CHLRE_07g335400v5 (ABC transporter domain-containing protein) in Chlamydomonas reinhardtii

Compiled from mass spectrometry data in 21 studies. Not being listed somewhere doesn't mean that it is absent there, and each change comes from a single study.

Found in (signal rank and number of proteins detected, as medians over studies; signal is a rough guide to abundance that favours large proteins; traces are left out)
- cultured cells | rank 660 of 2600 (17 studies, middle half 600 to 820)

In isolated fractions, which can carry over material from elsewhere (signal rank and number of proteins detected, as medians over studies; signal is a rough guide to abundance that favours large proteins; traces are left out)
- cultured cells, membranes | rank 340 of 1800 (1 study)
- cultured cells, thylakoids | rank 560 of 2200 (1 study)

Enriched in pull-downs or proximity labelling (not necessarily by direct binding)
- anti-HA pull-downs from Chlamydomonas reinhardtii cells | HA-tagged uL5 pull-down (chloramphenicol) vs untagged control pull-down | 11x (n=3)
- anti-HA pull-downs from Chlamydomonas reinhardtii cells | HA-tagged uS3 pull-down (chloramphenicol) vs wild-type untagged control pull-down | 33x (n=3)
- anti-HA pull-downs of plastid ribosomes (uL5c-HA) from Chlamydomonas reinhardtii CC-1690 cells vs anti-HA pull-downs from Chlamydomonas reinhardtii CC-1690 cells without HA-tagged protein | uL5c-HA pull-down vs untagged control, both at 25 °C | 34x (n=3)
- anti-HA pull-downs of plastid ribosomes (uL5c-HA) from Chlamydomonas reinhardtii CC-1690 cells vs anti-HA pull-downs from Chlamydomonas reinhardtii CC-1690 cells without HA-tagged protein | uL5c-HA pull-down vs untagged control, both after 180 min at 40 °C | 32x (n=3)